Caenorhabditis elegans KASH (Klarsicht/ANC-1/Syne Homology) Domain Protein (kdp-1)

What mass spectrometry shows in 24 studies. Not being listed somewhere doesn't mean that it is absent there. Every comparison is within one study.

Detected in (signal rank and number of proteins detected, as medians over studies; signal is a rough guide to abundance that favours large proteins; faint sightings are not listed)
- intestine [rank 220 of 2100 (1 study)]
- adult worm [rank 300 of 2100 (1 study)]
- whole organism [rank 460 of 4000 (6 studies, 260 to 2500)]
- gonad [rank 370 of 2500 (1 study)]
- whole body [rank 520 of 4700 (5 studies, 460 to 3500)]
- L4 larva [rank 360 of 1700 (1 study)]
- young adult [rank 780 of 4900 (3 studies, 650 to 1300)]
- whole worm [rank 480 of 1400 (1 study)]
- whole animal [rank 1600 of 4700 (4 studies, 1100 to 3100)]

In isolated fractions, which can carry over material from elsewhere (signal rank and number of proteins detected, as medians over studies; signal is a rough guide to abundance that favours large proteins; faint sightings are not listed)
- whole animal, polysomes [rank 170 of 2900 (1 study)]
- whole-animal lysate, insoluble fraction [rank 400 of 2700 (1 study)]
- whole-animal lysate, soluble fraction [rank 920 of 4000 (1 study)]
- whole animal, insoluble fraction [rank 1000 of 3900 (1 study)]

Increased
- polysome fraction of Caenorhabditis elegans | GCN1 mutant vs wild type, young | 1.7-fold (n=3)

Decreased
- single whole adult Caenorhabditis elegans worms | adult day 10 vs adult day 1 | 1.7-fold (n=10)
- single whole adult Caenorhabditis elegans worms | adult day 10 vs adult day 5 | 1.6-fold (n=10)
- whole L1 larvae of Caenorhabditis elegans lin-52(n771) mutants | UV-B (60 mJ/cm2, 6 h) vs mock treatment | 1.8-fold (n=5)
- soluble fraction of lysate from non-synchronized hsp-17 deletion Caenorhabditis elegans heated at 37 °C | added Sip1 vs no added chaperone | 1.7-fold (n=4)
- insoluble fraction of lysate from non-synchronized hsp-17 deletion Caenorhabditis elegans heated at 37 °C | added Sip1 vs no added chaperone | 1.9-fold (n=4)

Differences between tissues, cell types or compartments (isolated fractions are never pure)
- Caenorhabditis elegans | gonad vs intestine, single-worm tissue | 2.5-fold lower (n=6)
- Caenorhabditis elegans | gonad vs intestine, tissue pooled from five worms | 3.2-fold lower (n=4)
- Caenorhabditis elegans | gonad vs intestine | 3.3-fold lower (n=3)